**Gallus gallus SQLE Squalene monooxygenase**

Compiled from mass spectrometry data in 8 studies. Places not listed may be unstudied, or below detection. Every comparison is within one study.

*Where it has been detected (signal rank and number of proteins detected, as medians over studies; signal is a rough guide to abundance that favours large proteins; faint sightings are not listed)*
- chondrogenic micromass culture	rank 1200 of 5900 (1 study)
- midbrain	rank 1500 of 5800 (1 study)
- DT40 cells	rank 1600 of 5100 (2 studies, 930 to 2200)
- liver	rank 1900 of 5300 (1 study)
- brain	rank 3200 of 6300 (1 study)
- bursa of Fabricius (Gallus gallus with Reticuloendotheliosis virus)	rank 3500 of 5600 (1 study)

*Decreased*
- day 15 vs day 1 of chondrogenic culture [chondrogenic micromass cultures from chicken embryonic limb bud chondroprogenitor cells]: 2.6-fold (n=3)
- day 6 vs day 1 of chondrogenic culture [chondrogenic micromass cultures from chicken embryonic limb bud chondroprogenitor cells]: 1.9-fold (n=3)

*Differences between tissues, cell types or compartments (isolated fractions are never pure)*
- migrasomes (collagen) vs cell body [Gallus gallus embryo cells]: 1.3-fold higher (n=3)